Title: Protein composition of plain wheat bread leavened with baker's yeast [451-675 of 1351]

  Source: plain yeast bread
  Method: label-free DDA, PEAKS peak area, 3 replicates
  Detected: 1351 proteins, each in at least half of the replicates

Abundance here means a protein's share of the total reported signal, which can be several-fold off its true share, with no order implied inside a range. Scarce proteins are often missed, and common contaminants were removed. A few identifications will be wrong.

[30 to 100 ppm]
A0A3B5Y1S1 (Uncharacterized protein) from Triticum aestivum; A0A3B5Y5J8 (Guanine nucleotide-binding protein subunit beta-like protein A) from Triticum aestivum; A0A3B5Z0A0 (Uncharacterized protein) from Triticum aestivum; A0A3B6LY08 (Water stress and hypersensitive response domain-containing protein) from Triticum aestivum; A0A3B6QC70 (Uncharacterized protein) from Triticum aestivum; AAT2 (Aspartate aminotransferase, cytoplasmic) [P23542] from Saccharomyces cerevisiae; ABP1 (Actin-binding protein) [P15891] from Saccharomyces cerevisiae; ACH1 (Acetyl-CoA hydrolase) [P32316] from Saccharomyces cerevisiae; ADO1 (Adenosine kinase) [P47143] from Saccharomyces cerevisiae; AHP1 (Peroxiredoxin AHP1) [P38013] from Saccharomyces cerevisiae; ALD3 (Aldehyde dehydrogenase [NAD(P)+] 2) [P54114] from Saccharomyces cerevisiae; ARA1 (D-arabinose dehydrogenase [NAD(P)+] heavy chain) [P38115] from Saccharomyces cerevisiae; ATP3 (ATP synthase subunit gamma, mitochondrial) [P38077] from Saccharomyces cerevisiae.
ATP4 (ATP synthase subunit 4, mitochondrial) [P05626] from Saccharomyces cerevisiae; ATP7 (ATP synthase subunit d, mitochondrial) [P30902] from Saccharomyces cerevisiae; BAT1 (Branched-chain-amino-acid aminotransferase, mitochondrial) [P38891] from Saccharomyces cerevisiae; BCY1 (cAMP-dependent protein kinase regulatory subunit) [P07278] from Saccharomyces cerevisiae; BMH1 (Protein BMH1) [P29311] from Saccharomyces cerevisiae; CAMPLR22A2D_LOCUS1025 (Xylose isomerase) [W5C4N4] from Triticum aestivum; CAMPLR22A2D_LOCUS2032 (Genome assembly chromosome: II) [W5C2S2] from Triticum aestivum; CAMPLR22A2D_LOCUS2419 (Genome assembly chromosome: II) [W5ASA4] from Triticum aestivum; CAMPLR22A2D_LOCUS2580 (Eukaryotic translation initiation factor 5A) [Q3S4I1] from Triticum aestivum; CAMPLR22A2D_LOCUS3277 (Genome assembly chromosome: II) [A0A096UL77] from Triticum aestivum; CAMPLR22A2D_LOCUS339 (dihydrolipoyllysine-residue succinyltransferase) [A0A1D5UVY4] from Triticum aestivum; CDC48 (Cell division control protein 48) [P25694] from Saccharomyces cerevisiae; CFC21_005052 (Subtilisin-chymotrypsin inhibitor-2A) [A0A3B5YQY0] from Triticum aestivum.
CFC21_005992 (Dihydrolipoyl dehydrogenase) [W5A874] from Triticum aestivum; CFC21_007671 (Uncharacterized protein) [A0A3B5Z104] from Triticum aestivum; CFC21_008540 (Uncharacterized protein) [A0A3B5Z3R9] from Triticum aestivum; CFC21_008998 (Ubiquitin-like domain-containing protein) [W5ADS2] from Triticum aestivum; CFC21_009201 (Oleosin) [A0A3B5Z662] from Triticum aestivum; CFC21_009219 (Uncharacterized protein) [A0A3B5Z581] from Triticum aestivum; CFC21_009544 (Nucleoside diphosphate kinase) [A0A3B5Z682] from Triticum aestivum; CFC21_012372 (Uncharacterized protein) [A0A3B5ZW36] from Triticum aestivum; CFC21_012543 (Delta-1-pyrroline-5-carboxylate synthase) [W5ACM8] from Triticum aestivum; CFC21_013355 (Uncharacterized protein) [A0A3B6A021] from Triticum aestivum; CFC21_013850 (Aspartic proteinase) [A0A3B6A2J7] from Triticum aestivum; CFC21_014285 (C2H2-type domain-containing protein) [A0A3B6A2W3] from Triticum aestivum; CFC21_015182 (L-ascorbate peroxidase) [A0A3B6AR02] from Triticum aestivum.
CFC21_015448 (Large ribosomal subunit protein uL15/eL18 domain-containing protein) [A0A3B6ATQ1] from Triticum aestivum; CFC21_016619 (Ribosomal protein L15) [A0A3B6AVY4] from Triticum aestivum; CFC21_018252 (Glutamate dehydrogenase) [A0A3B6B1Y1] from Triticum aestivum; CFC21_018328 (FAS1 domain-containing protein) [A0A3B6B3J1] from Triticum aestivum; CFC21_018664 (26S proteasome non-ATPase regulatory subunit 1 homolog) [A0A3B6B3Z1] from Triticum aestivum; CFC21_023608 (HMA domain-containing protein) [A0A3B6C6G8] from Triticum aestivum; CFC21_029526 (Thioredoxin) [A0A3B6DBD5] from Triticum aestivum; CFC21_030223 (Uncharacterized protein) [A0A3B6DDW7] from Triticum aestivum; CFC21_031039 (ornithine carbamoyltransferase) [A0A3B6NR27] from Triticum aestivum; CFC21_034004 (Small ubiquitin-related modifier) [A0A3B6ENM3] from Triticum aestivum; CFC21_034013 (PH domain-containing protein) [A0A3B6ECS7] from Triticum aestivum; CFC21_034976 (Importin subunit alpha) [W5D2J1] from Triticum aestivum; CFC21_035526 (Eukaryotic translation initiation factor 3 subunit J) [A0A3B6UB41] from Triticum aestivum.
CFC21_036738 (tRNA-binding domain-containing protein) [A0A3B6EKM1] from Triticum aestivum; CFC21_037018 (Ribosomal protein) [A0A1D5W7I4] from Triticum aestivum; CFC21_040060 (Dienelactone hydrolase domain-containing protein) [A0A3B6FLB3] from Triticum aestivum; CFC21_040237 (SHSP domain-containing protein) [A0A077RQG8] from Triticum aestivum; CFC21_041450 (Uncharacterized protein) [A0A3B6GU40] from Triticum aestivum; CFC21_041695 (Purple acid phosphatase) [A0A3B6IRI4] from Triticum aestivum; CFC21_043675 (Knottin scorpion toxin-like domain-containing protein) [W5CTA6] from Triticum aestivum; CFC21_045577 (SHSP domain-containing protein) [A0A3B6GPK1] from Triticum aestivum; CFC21_046238 (Uncharacterized protein) [A0A3B6GPC9] from Triticum aestivum; CFC21_046528 (KOW domain-containing protein) [A0A3B6GQI2] from Triticum aestivum; CFC21_046612 (Heme-binding protein 2) [A0A3B6GQ54] from Triticum aestivum; CFC21_047037 (Uncharacterized protein) [A0A3B6GVC0] from Triticum aestivum; CFC21_050624 (Cytochrome b5 heme-binding domain-containing protein) [A0A3B6H417] from Triticum aestivum.
CFC21_051222 (Cupin type-1 domain-containing protein) [A0A3B6HSA4] from Triticum aestivum; CFC21_051256 (Uncharacterized protein) [W5DXN4] from Triticum aestivum; CFC21_051863 (L-ascorbate peroxidase) [A0A3B6HQ83] from Triticum aestivum; CFC21_051939 (40S ribosomal protein S7) [Q5I7K2] from Triticum aestivum; CFC21_052167 (fumarate hydratase) [A0A0C4BJJ8] from Triticum aestivum; CFC21_053281 (Endoplasmic reticulum oxidoreductin-1) [A0A3B6I042] from Triticum aestivum; CFC21_053282 (Dehydrin) [A0A3B6HW41] from Triticum aestivum; CFC21_053830 (Ribosomal protein) [A0A3B6HZM8] from Triticum aestivum; CFC21_057899 (Gamma-interferon-inducible lysosomal thiol reductase) [A0A3B6IRR8] from Triticum aestivum; CFC21_058875 (CN hydrolase domain-containing protein) [A0A3B6IV90] from Triticum aestivum; CFC21_059012 (Enoyl reductase (ER) domain-containing protein) [A0A3B6IY47] from Triticum aestivum; CFC21_059387 (60S ribosomal protein L21) [A0A3B6IZB4] from Triticum aestivum; CFC21_060063 (FAD/NAD(P)-binding domain-containing protein) [A0A3B6JEJ1] from Triticum aestivum.
CFC21_060257 (Ribonuclease) [A0A3B6JCE1] from Triticum aestivum; CFC21_061729 (Cupin type-1 domain-containing protein) [A0A3B6JHB6] from Triticum aestivum; CFC21_062794 (SMP domain-containing protein) [A0A3B6JL62] from Triticum aestivum; CFC21_062993 (Proteasome subunit alpha type) [A0A3B6JNC2] from Triticum aestivum; CFC21_063991 (5-methyltetrahydropteroyltriglutamate--homocysteine S-methyltransferase) [A0A3B6K9Q1] from Triticum aestivum; CFC21_064986 (adenylate kinase) [A0A3B6KDQ4] from Triticum aestivum; CFC21_066090 (Thioredoxin domain-containing protein) [A0A3B6KGR6] from Triticum aestivum; CFC21_066778 (Enoyl reductase (ER) domain-containing protein) [A0A3B6KLS3] from Triticum aestivum; CFC21_068044 (Glutathione S-transferase) [A0A3B6KN68] from Triticum aestivum; CFC21_068246 (H15 domain-containing protein) [A0A3B6KRY8] from Triticum aestivum; CFC21_069627 (SMP domain-containing protein) [A0A3B6LFE7] from Triticum aestivum; CFC21_069861 (60S ribosomal protein L36) [W5FLH0] from Triticum aestivum; CFC21_071852 (formate--tetrahydrofolate ligase) [A0A3B6LLB0] from Triticum aestivum.
CFC21_072045 (Histidine kinase/HSP90-like ATPase domain-containing protein) [A0A3B6LNG5] from Triticum aestivum; CFC21_073775 (Inosine-5'-monophosphate dehydrogenase) [A0A3B6LUD2] from Triticum aestivum; CFC21_074065 (H15 domain-containing protein) [A0A3B6LV22] from Triticum aestivum; CFC21_074446 (rRNA N-glycosylase) [A0A3B6LW98] from Triticum aestivum; CFC21_075242 (RuBisCO large subunit-binding protein subunit alpha chloroplastic) [A0A3B6LYY0] from Triticum aestivum; CFC21_076849 (2-isopropylmalate synthase) [A0A3B6MP06] from Triticum aestivum; CFC21_079526 (UspA domain-containing protein) [A0A3B6MYF0] from Triticum aestivum; CFC21_080209 (Uncharacterized protein) [A0A3B6MZQ3] from Triticum aestivum; CFC21_080469 (rRNA N-glycosylase) [A0A1D5ZL98] from Triticum aestivum; CFC21_080874 (Prohibitin) [A0A3B6N0S4] from Triticum aestivum; CFC21_083246 (Aminopeptidase) [A0A3B6NQF0] from Triticum aestivum; CFC21_087321 (26S proteasome non-ATPase regulatory subunit 2 homolog) [A0A3B6PII1] from Triticum aestivum; CFC21_091429 (3-isopropylmalate dehydratase) [A0A3B6QCE1] from Triticum aestivum.
CFC21_093856 (UspA domain-containing protein) [A0A3B6QIP5] from Triticum aestivum; CFC21_094045 (SHSP domain-containing protein) [A0A3B6QJ23] from Triticum aestivum; CFC21_094224 (Cytosol aminopeptidase domain-containing protein) [A0A3B6QMZ5] from Triticum aestivum; CFC21_096843 (Knottin scorpion toxin-like domain-containing protein) [A0A3B6RC59] from Triticum aestivum; CFC21_096908 (CS domain-containing protein) [A0A3B6RG01] from Triticum aestivum; CFC21_097817 (Ribosomal protein) [Q5I7L3] from Triticum aestivum; CFC21_098616 (Uncharacterized protein) [A0A341ZHG0] from Triticum aestivum; CFC21_099789 (Tubulin beta chain) [A0A1D6BQY9] from Triticum aestivum; CFC21_100449 (60S ribosomal protein L27) [W5H631] from Triticum aestivum; CFC21_101630 (T-complex protein 1 subunit delta) [A0A3B6SF83] from Triticum aestivum; CFC21_102336 (Oleosin) [A0A3B6SI06] from Triticum aestivum; CFC21_102597 (Uncharacterized protein) [W5HTZ1] from Triticum aestivum; CFC21_103491 (T-complex protein 1 subunit gamma) [A0A3B6SGU1] from Triticum aestivum.
CFC21_103994 (adenylate kinase) [A0A3B6SJ26] from Triticum aestivum; CFC21_105385 (Thaumatin-like protein) [A0A3B6SNK2] from Triticum aestivum; CFC21_105945 (chitinase) [A0A3B6SQ43] from Triticum aestivum; CFC21_106676 (RuBisCO large subunit-binding protein subunit beta chloroplastic) [A0A3B6TBW8] from Triticum aestivum; CFC21_107034 (transketolase) [A0A3B6TID0] from Triticum aestivum; CFC21_107997 (Sucrose synthase) [A0A3B6TB41] from Triticum aestivum; CFC21_108225 (Annexin) [A0A3B6TGD2] from Triticum aestivum; CFC21_110587 (Knottin scorpion toxin-like domain-containing protein) [A0A3B6TW80] from Triticum aestivum; CIT2 (Citrate synthase, peroxisomal) [P08679] from Saccharomyces cerevisiae; COX13 (Cytochrome c oxidase subunit 13, mitochondrial) [P32799] from Saccharomyces cerevisiae; COX5A (Cytochrome c oxidase subunit 5A, mitochondrial) [P00424] from Saccharomyces cerevisiae; COX6 (Cytochrome c oxidase subunit 6, mitochondrial) [P00427] from Saccharomyces cerevisiae; CYS4 (Cystathionine beta-synthase) [P32582] from Saccharomyces cerevisiae.
CYT1 (Cytochrome c1, heme protein, mitochondrial) [P07143] from Saccharomyces cerevisiae; DLD1 (D-lactate dehydrogenase [cytochrome] 1, mitochondrial) [P32891] from Saccharomyces cerevisiae; EGD2 (Nascent polypeptide-associated complex subunit alpha) [P38879] from Saccharomyces cerevisiae; ERG20 (Farnesyl pyrophosphate synthase) [P08524] from Saccharomyces cerevisiae; FAS2 (Fatty acid synthase subunit alpha) [P19097] from Saccharomyces cerevisiae; FOX2 (Peroxisomal hydratase-dehydrogenase-epimerase) [Q02207] from Saccharomyces cerevisiae; FUM1 (Fumarate hydratase, mitochondrial) [P08417] from Saccharomyces cerevisiae; GA3ox-B3 (GA3ox-B3 protein) [A0A140KPV0] from Triticum aestivum; GLO1 (Glyoxalase I) [P50107] from Saccharomyces cerevisiae; GND2 (6-phosphogluconate dehydrogenase, decarboxylating 2) [P53319] from Saccharomyces cerevisiae; GOR1 (Glyoxylate reductase 1) [P53839] from Saccharomyces cerevisiae; GUK1 (Guanylate kinase) [P15454] from Saccharomyces cerevisiae; GUS1 (Glutamate--tRNA ligase, cytoplasmic) [P46655] from Saccharomyces cerevisiae.
HHF1 (Histone H4) [P02309] from Saccharomyces cerevisiae; HOM2 (Aspartate-semialdehyde dehydrogenase) [P13663] from Saccharomyces cerevisiae; HOM6 (Homoserine dehydrogenase) [P31116] from Saccharomyces cerevisiae; HSP31 (Glutathione-independent glyoxalase HSP31) [Q04432] from Saccharomyces cerevisiae; HSP78 (Heat shock protein 78, mitochondrial) [P33416] from Saccharomyces cerevisiae; HXK2 (Hexokinase-2) [P04807] from Saccharomyces cerevisiae; IDH2 (Isocitrate dehydrogenase [NAD] subunit 2, mitochondrial) [P28241] from Saccharomyces cerevisiae; ILV6 (Acetolactate synthase small subunit, mitochondrial) [P25605] from Saccharomyces cerevisiae; IMD3 (Inosine-5'-monophosphate dehydrogenase 3) [P50095] from Saccharomyces cerevisiae; INH1 (F(1)-ATPase inhibitor IF(1), mitochondrial) [P01097] from Saccharomyces cerevisiae; KGD2 (Dihydrolipoyllysine-residue succinyltransferase component of 2-oxoglutarate dehydrogenase complex, mitochondrial) [P19262] from Saccharomyces cerevisiae; LAT1 (Dihydrolipoyllysine-residue acetyltransferase component of pyruvate dehydrogenase complex, mitochondrial) [P12695] from Saccharomyces cerevisiae; LEU1 (3-isopropylmalate dehydratase) [P07264] from Saccharomyces cerevisiae.
LEU2 (3-isopropylmalate dehydrogenase) [P04173] from Saccharomyces cerevisiae; LOC123040796 (Heat shock 70 kDa protein 14) [A0A3B5XXV7] from Triticum aestivum; LOC123044829 (Chaperonin CPN60-2 mitochondrial) [A0A3B5XXN8] from Triticum aestivum; LOC123052367 (Serine hydroxymethyltransferase) [A0A3B5Y1D7] from Triticum aestivum; LOC123054635 (argininosuccinate synthase) [A0A3B5Y2C2] from Triticum aestivum; LOC123061608 (Malate dehydrogenase) [A0A3B6EGE6] from Triticum aestivum; LOC123069208 (Malate dehydrogenase) [A0A3B5Y7Z1] from Triticum aestivum; LOC123085462 (Heat shock cognate 70 kDa protein) [A0A3B6HS11] from Triticum aestivum; LOC123085627 (Aminotransferase class I/classII domain-containing protein) [A0A3B6HR42] from Triticum aestivum; LOC123096669 (Phytocyanin domain-containing protein) [A0A3B5Z2H6] from Triticum aestivum; LOC123098263 (Mitochondrial processing peptidase beta subunit) [A0A3B6JNG4] from Triticum aestivum; LOC123098555 (Uncharacterized protein) [A0A3B6JLF7] from Triticum aestivum; LOC123123225 (Eukaryotic translation initiation factor 3 subunit B) [A0A3B6MYA6] from Triticum aestivum.
LOC123128998 (3-ketoacyl-CoA thiolase) [A0A3B6NWP3] from Triticum aestivum; LOC123143036 (Acetyltransferase component of pyruvate dehydrogenase complex) [A0A3B6QBJ3] from Triticum aestivum; LOC123182072 (Cytochrome c domain-containing protein) [W4ZNQ8] from Triticum aestivum; LOC123184531 (Bifunctional inhibitor/plant lipid transfer protein/seed storage helical domain-containing protein) [A0A3B5XTA4] from Triticum aestivum; LOC123189923 (STI1 domain-containing protein) [A0A3B6B2S4] from Triticum aestivum; LOC606337 (Large ribosomal subunit protein uL15/eL18 domain-containing protein) [A0A3B5ZQE8] from Triticum aestivum; LPD1 (Dihydrolipoyl dehydrogenase, mitochondrial) [P09624] from Saccharomyces cerevisiae; LYS12 (Homoisocitrate dehydrogenase, mitochondrial) [P40495] from Saccharomyces cerevisiae; LYS9 (Saccharopine dehydrogenase [NADP(+), L-glutamate-forming]) [P38999] from Saccharomyces cerevisiae; MBF1 (Multiprotein-bridging factor 1) [O14467] from Saccharomyces cerevisiae; MET3 (Sulfate adenylyltransferase) [P08536] from Saccharomyces cerevisiae; MIR1 (Mitochondrial phosphate carrier protein) [P23641] from Saccharomyces cerevisiae; MSC1 (Meiotic sister chromatid recombination protein 1) [Q03104] from Saccharomyces cerevisiae.
NRX1-2DL (Nucleoredoxin) [A0A3B6DKQ2] from Triticum aestivum; O64394 (Thioredoxin H-type) from Triticum aestivum; P30570 (EC protein III) from Triticum aestivum; PAB1 (Polyadenylate-binding protein, cytoplasmic and nuclear) [P04147] from Saccharomyces cerevisiae; PCK1 (Phosphoenolpyruvate carboxykinase (ATP)) [P10963] from Saccharomyces cerevisiae; PDB1 (Pyruvate dehydrogenase E1 component subunit beta, mitochondrial) [P32473] from Saccharomyces cerevisiae; PFK2 (ATP-dependent 6-phosphofructokinase subunit beta) [P16862] from Saccharomyces cerevisiae; PFY1 (Profilin) [P07274] from Saccharomyces cerevisiae; PST2 (Protoplast secreted protein 2) [Q12335] from Saccharomyces cerevisiae; PYK2 (Pyruvate kinase 2) [P52489] from Saccharomyces cerevisiae; rab (Rab protein) [Q41579] from Triticum aestivum; RDL1 (Thiosulfate:glutathione sulfurtransferase) [Q12305] from Saccharomyces cerevisiae; RIP1 (Cytochrome b-c1 complex subunit Rieske, mitochondrial) [P08067] from Saccharomyces cerevisiae.
RPL3-B2 (Ribosomal protein L3-B2) [A1YE34] from Triticum aestivum; RPL33A (Large ribosomal subunit protein eL33A) [P05744] from Saccharomyces cerevisiae; RPL38 (Large ribosomal subunit protein eL38) [P49167] from Saccharomyces cerevisiae; RPL6B (Large ribosomal subunit protein eL6B) [P05739] from Saccharomyces cerevisiae; RPP2A (Large ribosomal subunit protein P2A) [P05319] from Saccharomyces cerevisiae; RPS25B (Small ribosomal subunit protein eS25B) [P0C0T4] from Saccharomyces cerevisiae; RPS26B (Small ribosomal subunit protein eS26B) [P39939] from Saccharomyces cerevisiae; RPS28B (Small ribosomal subunit protein eS28B) [P0C0X0] from Saccharomyces cerevisiae; RPS7B (Small ribosomal subunit protein eS7B) [P48164] from Saccharomyces cerevisiae; SBP1 (Single-stranded nucleic acid-binding protein) [P10080] from Saccharomyces cerevisiae; SDH1 (Succinate dehydrogenase [ubiquinone] flavoprotein subunit, mitochondrial) [Q00711] from Saccharomyces cerevisiae; SDH2 (Succinate dehydrogenase [ubiquinone] iron-sulfur subunit, mitochondrial) [P21801] from Saccharomyces cerevisiae; SES1 (Serine--tRNA ligase, cytoplasmic) [P07284] from Saccharomyces cerevisiae.
SOD2 (Superoxide dismutase [Mn], mitochondrial) [P00447] from Saccharomyces cerevisiae; SSE1 (Heat shock protein homolog SSE1) [P32589] from Saccharomyces cerevisiae; STI1 (Heat shock protein STI1) [P15705] from Saccharomyces cerevisiae; Taxi-IV (Xylanase inhibitor TAXI-IV) [Q5TMB2] from Triticum aestivum; TEF4 (Elongation factor 1-gamma 2) [P36008] from Saccharomyces cerevisiae; TFS1 (Carboxypeptidase Y inhibitor) [P14306] from Saccharomyces cerevisiae; TMA19 (Translationally-controlled tumor protein homolog) [P35691] from Saccharomyces cerevisiae; TPS1 (Alpha,alpha-trehalose-phosphate synthase [UDP-forming] 56 kDa subunit) [Q00764] from Saccharomyces cerevisiae; TRX2 (Thioredoxin-2) [P22803] from Saccharomyces cerevisiae; UES (Bowman-Birk serine protease inhibitors family domain-containing protein) [M4VP35] from Triticum aestivum; UGA1 (4-aminobutyrate aminotransferase) [P17649] from Saccharomyces cerevisiae; URA2 (Multifunctional protein URA2) [P07259] from Saccharomyces cerevisiae; VMA1 (V-type proton ATPase catalytic subunit A) [P17255] from Saccharomyces cerevisiae.
wali7 (Genome assembly chromosome: II) [E0WC53] from Triticum aestivum; YCP4 (Flavoprotein-like protein YCP4) [P25349] from Saccharomyces cerevisiae; YNK1 (Nucleoside diphosphate kinase) [P36010] from Saccharomyces cerevisiae; YRA1 (RNA annealing protein YRA1) [Q12159] from Saccharomyces cerevisiae.